Histone H2B 2 (his-4) in Caenorhabditis elegans

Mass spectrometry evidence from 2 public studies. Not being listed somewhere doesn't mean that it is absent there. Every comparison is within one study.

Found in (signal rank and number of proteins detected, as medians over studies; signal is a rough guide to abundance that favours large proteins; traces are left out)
- gonad; #830 of 2700 (1 study)
- intestine; #870 of 1800 (1 study)
- young adult; #2800 of 5400 (1 study)